# Protein changes in human HFFF-TERT fibroblasts 4 h after modified vaccinia Ankara infection

Modified vaccinia Ankara (MVA) is an attenuated vaccinia virus used as a smallpox and mpox vaccine that cannot complete replication in human cells. Telomerase-immortalised human foreskin fibroblasts were infected at a multiplicity of 5 for 4 h and compared with mock-infected cells harvested at 12 h.

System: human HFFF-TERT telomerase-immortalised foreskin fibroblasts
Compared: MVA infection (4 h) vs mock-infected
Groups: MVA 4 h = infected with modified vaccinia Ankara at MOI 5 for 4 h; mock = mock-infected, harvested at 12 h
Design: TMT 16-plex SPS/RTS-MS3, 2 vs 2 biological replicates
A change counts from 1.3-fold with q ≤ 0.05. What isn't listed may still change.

Of 5593 proteins compared, 115 were higher and 61 lower in “MVA 4 h” than in “mock”.

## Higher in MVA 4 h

| gene | description | matched species | fold change | replicates agreeing |
| --- | --- | --- | --- | --- |
| MVA153 | 30 kDa secreted glycoprotein | Vaccinia virus | 56-fold | 2/2 |
| MVA144 | EEV glycoprotein | Vaccinia virus | 34-fold | 2/2 |
| MVA074 | Putative 49.8k protein | Vaccinia virus | 30-fold | 2/2 |
| OPG112 | Late protein OPG112 | Vaccinia virus | 23-fold | 2/2 |
| OPG084 | RNA helicase NPH-II | Vaccinia virus | 21-fold | 2/2 |
| MVA095 | Late gene transcription factor VLTF-4 | Vaccinia virus | 21-fold | 2/2 |
| OPG094 | Entry-fusion complex protein OPG094 | Vaccinia virus | 20-fold | 2/2 |
| MVA185 | Putative 39.6k protein | Vaccinia virus | 19-fold | 2/2 |
| ACAM3000_MVA_176 | Soluble interferon-gamma receptor-like | Vaccinia virus | 19-fold | 2/2 |
| MVA006L | Protein C10 | Vaccinia virus | 19-fold | 2/2 |
| MVA115 | 39kDa core protein | Vaccinia virus | 17-fold | 2/2 |
| ACAM3000_MVA_052 | Protein E5 | Vaccinia virus | 17-fold | 2/2 |
| MVA117 | Putative 43.1k protein | Vaccinia virus | 16-fold | 2/2 |
| ACAM3000_MVA_085 | Virion protein | Vaccinia virus | 15-fold | 2/2 |
| MVA159 | Putative 27.6k protein | Vaccinia virus | 15-fold | 2/2 |
| MVA162R | Protein A49 | Vaccinia virus | 15-fold | 2/2 |
| MVA046 | Protein F16 | Vaccinia virus | 14-fold | 2/2 |
| OPG080 | Ribonucleoside-diphosphate reductase large subunit | Vaccinia virus | 14-fold | 2/2 |
| OPG093 | Late transcription factor 1 | Vaccinia virus | 14-fold | 2/2 |
| OPG047 | Immune evasion protein OPG047 | Vaccinia virus | 14-fold | 2/2 |
| OPG127 | Viral late gene transcription factor 3 | Vaccinia virus | 13-fold | 2/2 |
| MVA083 | 25 kDa major core protein | Vaccinia virus | 13-fold | 2/2 |
| MVA021 | Alpha-amanitin sensitive protein | Vaccinia virus | 13-fold | 2/2 |
| MVA186R | Ankyrin repeat protein B18 | Vaccinia virus | 13-fold | 2/2 |
| MVA128 | 23k IMV membrane protein | Vaccinia virus | 13-fold | 2/2 |
| OPG099 | Entry-fusion complex associated protein OPG095 | Vaccinia virus | 13-fold | 2/2 |
| MVA008 | Interleukin-18-binding protein | Vaccinia virus | 12-fold | 2/2 |
| MVA050 | Double-stranded RNA binding protein | Vaccinia virus | 12-fold | 2/2 |
| MVA127L | Virion membrane protein A16 | Vaccinia virus | 12-fold | 2/2 |
| MVA142 | Putative 14.4k protein | Vaccinia virus | 12-fold | 2/2 |
| MVA064 | 30k DNA binding phosphoprotein | Vaccinia virus | 12-fold | 2/2 |
| ACAM3000_MVA_187 | IFN-alpha/beta-receptor-like secreted glycoprotein | Vaccinia virus | 12-fold | 2/2 |
| OPG187 | B1 kinase | Vaccinia virus | 12-fold | 2/2 |
| OPG174 | 3 beta-hydroxysteroid dehydrogenase/Delta 5-->4-isomerase | Vaccinia virus | 11-fold | 2/2 |
| MVA114 | Major core protein 4b | Vaccinia virus | 11-fold | 2/2 |
| MVA129R | Transcript termination protein A18 | Vaccinia virus | 11-fold | 2/2 |
| OPG077 | Telomere-binding protein OPG077 | Vaccinia virus | 11-fold | 2/2 |
| MVA154R | Profilin | Vaccinia virus | 11-fold | 2/2 |
| MVA036 | Protein F7 | Vaccinia virus | 11-fold | 2/2 |
| OPG066 | DNA-directed RNA polymerase 30 kDa polypeptide | Vaccinia virus | 10-fold | 2/2 |
| OPG027 | Interferon antagonist OPG027 | Vaccinia virus | 10-fold | 2/2 |
| RPO132 | DNA-directed RNA polymerase 133 kDa polypeptide | Vaccinia virus | 10-fold | 2/2 |
| MVA091 | Protein tyrosine/serin phosphatase | Vaccinia virus | 9.9-fold | 2/2 |
| MVA179 | Putative 8.5k protein | Vaccinia virus | 9.6-fold | 2/2 |
| OPG063 | Poly(A) polymerase catalytic subunit | Vaccinia virus | 9.6-fold | 2/2 |
| OPG040 | Superinfection exclusion protein | Vaccinia virus | 9.4-fold | 2/2 |
| MVA037 | IActA-like proline repeat-containing protein | Vaccinia virus | 9.4-fold | 2/2 |
| MVA053 | Expressed protein with predicted Mr of 66,700 | Vaccinia virus | 9.2-fold | 2/2 |
| OPG090 | DNA-directed RNA polymerase 7 kDa subunit | Vaccinia virus | 9.1-fold | 2/2 |
| ACAM3000_MVA_121 | Major core protein 4a precursor | Vaccinia virus | 9-fold | 2/2 |
| MVA068 | Topoisomerase II | Vaccinia virus | 9-fold | 2/2 |
| RPO35 | DNA-directed RNA polymerase 35 kDa subunit | Vaccinia virus | 9-fold | 2/2 |
| MVA055 | Membrane protein | Vaccinia virus | 8.9-fold | 2/2 |
| VLTF2 | Viral late gene transcription factor 2 | Vaccinia virus | 8.9-fold | 2/2 |
| OPG118 | Early transcription factor 70 kDa subunit | Vaccinia virus | 8.8-fold | 2/2 |
| OPG105 | DNA-directed RNA polymerase 147 kDa polypeptide | Vaccinia virus | 8.7-fold | 2/2 |
| MVA093 | IMV heparin binding surface protein | Vaccinia virus | 8.6-fold | 2/2 |
| MVA058 | Putative 14.9k protein | Vaccinia virus | 8-fold | 2/2 |
| MVA109L | mRNA-capping enzyme regulatory subunit | Vaccinia virus | 7.9-fold | 2/2 |
| TOP1 | DNA topoisomerase 1B | Vaccinia virus | 7.8-fold | 2/2 |
| VITF3L | Intermediate transcription factor 3 large subunit | Vaccinia virus | 7.8-fold | 2/2 |
| RAP94 | RNA polymerase-associated transcription-specificity factor RAP94 | Vaccinia virus | 7.7-fold | 2/2 |
| OPG185 | Protein OPG185 | Vaccinia virus | 7.7-fold | 2/2 |
| OPG113 | mRNA-capping enzyme catalytic subunit | Vaccinia virus | 7.7-fold | 2/2 |
| MVA145 | EEV glycoprotein | Vaccinia virus | 7.6-fold | 2/2 |
| NPH1 | Nucleoside triphosphatase I | Vaccinia virus | 7.4-fold | 2/2 |
| MVA148 | Putative 29.8k protein | Vaccinia virus | 7.1-fold | 2/2 |
| OPG056 | Protein OPG056 | Vaccinia virus | 7.1-fold | 2/2 |
| ACAM3000_MVA_059 | CPXV078 protein | Vaccinia virus | 7.1-fold | 2/2 |
| OPG071 | DNA polymerase | Vaccinia virus | 6.9-fold | 2/2 |
| MVA019 | Putative 18.2k protein | Vaccinia virus | 6.7-fold | 2/2 |
| OPG133 | Early transcription factor 82 kDa subunit | Vaccinia virus | 6.7-fold | 2/2 |
| OPG131 | DNA-directed RNA polymerase 19 kDa subunit | Vaccinia virus | 6.6-fold | 2/2 |
| OPG125 | Scaffold protein OPG125 | Vaccinia virus | 6.6-fold | 2/2 |
| TMK | Thymidylate kinase | Vaccinia virus | 6.6-fold | 2/2 |
| MVA132R | DNA polymerase processivity factor component A20 | Vaccinia virus | 6.6-fold | 2/2 |
| OPG048 | Ribonucleoside-diphosphate reductase small chain | Vaccinia virus | 6.5-fold | 2/2 |
| MVA156 | Putative 8.8k protein | Vaccinia virus | 6.5-fold | 2/2 |
| MVA047 | 11k DNA binding phosphoprotein | Vaccinia virus | 6.5-fold | 2/2 |
| OPG046 | Deoxyuridine 5'-triphosphate nucleotidohydrolase | Vaccinia virus | 6.4-fold | 2/2 |
| MVA102 | Primase D5 | Vaccinia virus | 6.2-fold | 2/2 |
| OPG138 | 25 kDa core protein OPG138 | Vaccinia virus | 6.1-fold | 2/2 |
| MVA025 | DNA nicking-joining enzyme | Vaccinia virus | 6.1-fold | 2/2 |
| OPG180 | DNA ligase | Vaccinia virus | 5.9-fold | 2/2 |
| OPG050 | Protein OPG050 | Vaccinia virus | 5.8-fold | 2/2 |
| ACAM3000_MVA_033 | Pox_I6 domain-containing protein | Vaccinia virus | 5.7-fold | 2/2 |
| OPG102 | Cap-specific mRNA (nucleoside-2'-O-)-methyltransferase | Vaccinia virus | 5.7-fold | 2/2 |
| OPG054 | Serine/threonine-protein kinase 2 | Vaccinia virus | 5.5-fold | 2/2 |
| MVA072 | IBT-dependent protein | Vaccinia virus | 5.4-fold | 2/2 |
| MVA133R | Holliday junction resolvase | Vaccinia virus | 5.2-fold | 2/2 |
| OPG201 | Interleukin-1-binding protein | Vaccinia virus | 5.2-fold | 2/2 |
| MVA138 | 14k membrane protein | Vaccinia virus | 5.1-fold | 2/2 |
| OPG190 | Protein OPG190 | Vaccinia virus | 5-fold | 2/2 |
| OPG057 | Envelope phospholipase OPG057 | Vaccinia virus | 5-fold | 2/2 |
| MVA088 | DNA-directed RNA polymerase subunit | Vaccinia virus | 5-fold | 2/2 |
| OPG088 | Glutaredoxin-2 | Vaccinia virus | 4.9-fold | 2/2 |
| MVA049 | Putative 85.9k protein | Vaccinia virus | 4.8-fold | 2/2 |
| MVA077L | Assembly protein G7 | Vaccinia virus | 4.8-fold | 2/2 |
| MVA113 | Putative 8.9k protein | Vaccinia virus | 4.6-fold | 2/2 |
| OPG075 | Glutaredoxin-1 | Vaccinia virus | 4.4-fold | 2/2 |
| MVA147 | EEV membrane protein | Vaccinia virus | 4-fold | 2/2 |
| OPG137 | Protein OPG137 | Vaccinia virus | 3.8-fold | 2/2 |
| OPG115 | Core protein OPG115 | Vaccinia virus | 3.7-fold | 2/2 |
| OPG146 | Protein OPG146 | Vaccinia virus | 2.9-fold | 2/2 |
| MVA057 | Sulfhydryl oxidase | Vaccinia virus | 2.9-fold | 2/2 |
| OPG019 | Pro-vaccinia growth factor | Vaccinia virus | 2.9-fold | 2/2 |
| IFI44 | Interferon-induced protein 44 | Homo sapiens | 2.7-fold | 2/2 |
| IFIT2 | Interferon-induced protein with tetratricopeptide repeats 2 | Homo sapiens | 2.1-fold | 2/2 |
| PTGS2 | Prostaglandin G/H synthase 2 | Homo sapiens | 2.1-fold | 2/2 |
| OASL | 2'-5'-oligoadenylate synthase-like protein | Homo sapiens | 2-fold | 2/2 |
| MVA175 | 21kDa protein | Vaccinia virus | 1.9-fold | 2/2 |
| JUN | Transcription factor Jun | Homo sapiens | 1.9-fold | 2/2 |
| IFIT1 | Antiviral innate immune response effector IFIT1 | Homo sapiens | 1.5-fold | 2/2 |
| ANLN | Anillin | Homo sapiens | 1.3-fold | 2/2 |
| RRM2 | Ribonucleoside-diphosphate reductase subunit M2 | Homo sapiens | 1.3-fold | 2/2 |

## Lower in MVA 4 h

| symbol | description | fold change | replicates agreeing |
| --- | --- | --- | --- |
| TIMP1 | Metalloproteinase inhibitor 1 | 4.9-fold | 2/2 |
| FBXO22 | F-box only protein 22 | 4.5-fold | 2/2 |
| SPARC | SPARC | 4.4-fold | 2/2 |
| C1R | Complement C1r subcomponent | 3.7-fold | 2/2 |
| FSTL1 | Follistatin-related protein 1 | 3.5-fold | 2/2 |
| MAGED1 | Melanoma-associated antigen D1 | 3.3-fold | 2/2 |
| LUM | Lumican | 3.2-fold | 2/2 |
| IGFBP7 | Insulin-like growth factor-binding protein 7 | 3-fold | 2/2 |
| DCN | Decorin | 2.9-fold | 2/2 |
| OLFML3 | Olfactomedin-like protein 3 | 2.9-fold | 2/2 |
| PCOLCE | Procollagen C-endopeptidase enhancer 1 | 2.8-fold | 2/2 |
| MASP1 | Mannan-binding lectin serine protease 1 | 2.7-fold | 2/2 |
| BGN | Biglycan | 2.6-fold | 2/2 |
| COL1A2 | Collagen alpha-2(I) chain | 2.4-fold | 2/2 |
| SVEP1 | Sushi, von Willebrand factor type A, EGF and pentraxin domain-containing protein 1 | 2.4-fold | 2/2 |
| TRPC4 | Short transient receptor potential channel 4 | 2.3-fold | 2/2 |
| ITGBL1 | Integrin beta-like protein 1 | 2.3-fold | 2/2 |
| SIL1 | Nucleotide exchange factor SIL1 | 2.2-fold | 2/2 |
| FBN1 | Fibrillin-1 | 2.2-fold | 2/2 |
| APP | Amyloid-beta precursor protein | 2.2-fold | 2/2 |
| THBS1 | Thrombospondin-1 | 2.1-fold | 2/2 |
| ENPP2 | Autotaxin | 2.1-fold | 2/2 |
| ECM1 | Extracellular matrix protein 1 | 2-fold | 2/2 |
| MMP2 | 72 kDa type IV collagenase | 1.9-fold | 2/2 |
| LONP2 | Lon protease homolog 2, peroxisomal | 1.9-fold | 2/2 |
| FBN2 | Fibrillin-2 | 1.9-fold | 2/2 |
| TNFRSF1A | Tumor necrosis factor receptor superfamily member 1A | 1.9-fold | 2/2 |
| ANGPTL2 | Angiopoietin-related protein 2 | 1.9-fold | 2/2 |
| RTL8C | Retrotransposon Gag-like protein 8C | 1.9-fold | 2/2 |
| TWSG1 | Twisted gastrulation protein homolog 1 | 1.8-fold | 2/2 |
| TBX3 | T-box transcription factor TBX3 | 1.8-fold | 2/2 |
| LAMB2 | Laminin subunit beta-2 | 1.7-fold | 2/2 |
| PXDN | Peroxidasin homolog | 1.7-fold | 2/2 |
| NUP58 | Nucleoporin p58/p45 | 1.7-fold | 2/2 |
| COL3A1 | Collagen alpha-1(III) chain | 1.7-fold | 2/2 |
| PTN | Pleiotrophin | 1.6-fold | 2/2 |
| C14orf119 | Uncharacterized protein C14orf119 | 1.6-fold | 2/2 |
| COL6A2 | Collagen alpha-2(VI) chain | 1.6-fold | 2/2 |
| CCDC80 | Coiled-coil domain-containing protein 80 | 1.6-fold | 2/2 |
| SERPINE1 | Plasminogen activator inhibitor 1 | 1.6-fold | 2/2 |
| NID2 | Nidogen-2 | 1.6-fold | 2/2 |
| COL6A1 | Collagen alpha-1(VI) chain | 1.5-fold | 2/2 |
| TGOLN2 | Trans-Golgi network integral membrane protein 2 | 1.5-fold | 2/2 |
| COL18A1 | Collagen alpha-1(XVIII) chain | 1.5-fold | 2/2 |
| CDR2 | Cerebellar degeneration-related protein 2 | 1.5-fold | 2/2 |
| CUEDC2 | CUE domain-containing protein 2 | 1.5-fold | 2/2 |
| COL14A1 | Collagen alpha-1(XIV) chain | 1.5-fold | 2/2 |
| LOXL2 | Lysyl oxidase homolog 2 | 1.5-fold | 2/2 |
| MKRN2 | E3 ubiquitin-protein ligase makorin-2 | 1.5-fold | 2/2 |
| HMGCS1 | Hydroxymethylglutaryl-CoA synthase, cytoplasmic | 1.5-fold | 2/2 |
| ADAMTS1 | A disintegrin and metalloproteinase with thrombospondin motifs 1 | 1.4-fold | 2/2 |
| COL6A3 | Collagen alpha-3(VI) chain | 1.4-fold | 2/2 |
| GPC1 | Glypican-1 | 1.4-fold | 2/2 |
| SDF4 | 45 kDa calcium-binding protein | 1.4-fold | 2/2 |
| POMP | Proteasome maturation protein | 1.4-fold | 2/2 |
| SFRP1 | Secreted frizzled-related protein 1 | 1.4-fold | 2/2 |
| SLIT2 | Slit homolog 2 protein | 1.4-fold | 2/2 |
| FADS2 | Acyl-CoA 6-desaturase | 1.3-fold | 2/2 |
| POLR2L | DNA-directed RNA polymerases I, II, and III subunit RPABC5 | 1.3-fold | 2/2 |
| COL5A1 | Collagen alpha-1(V) chain | 1.3-fold | 2/2 |
| PCNT | Pericentrin | 1.3-fold | 2/2 |

Host proteins that fall are mostly secreted or extracellular-matrix components, including SPARC, decorin, biglycan, collagen I, fibrillin-1 and TIMP1, which fits reduced production of secretory-pathway proteins after infection. The interferon-induced protein IFI44 rises modestly. Fold changes for viral proteins are measured against background in uninfected cells.